**Canis lupus PSMB7 – Proteasome subunit beta**

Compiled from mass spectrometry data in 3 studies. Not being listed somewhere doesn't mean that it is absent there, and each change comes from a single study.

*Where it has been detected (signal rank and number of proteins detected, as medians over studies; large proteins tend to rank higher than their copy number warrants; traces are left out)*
- endothelial colony-forming cells; #1400 of 7200 (1 study)
- SI-6 cells (Canis lupus familiaris with Influenza A virus); #620 of 1300 (1 study)
- MDCK cells (Canis lupus familiaris with Influenza A virus); #690 of 1300 (1 study)

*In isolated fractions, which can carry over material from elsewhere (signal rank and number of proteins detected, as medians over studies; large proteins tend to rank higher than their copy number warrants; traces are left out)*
- distal colon, mucus; #750 of 3600 (1 study)